# MAPRE1 (End-binding protein 1) in Felis catus [A0ABI7ZAR0]

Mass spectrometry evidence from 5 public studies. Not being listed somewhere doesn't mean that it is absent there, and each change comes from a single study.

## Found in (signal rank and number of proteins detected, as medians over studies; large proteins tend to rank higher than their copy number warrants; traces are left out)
- renal medulla	no. 610 of 2400 (1 study)
- oocytes	no. 910 of 3200 (1 study)
- renal cortex	no. 1000 of 2600 (1 study)
- blood serum	no. 950 of 1600 (1 study)
- brain	no. 910 of 1300 (1 study)
- connective tissue	no. 1100 of 1800 (1 study)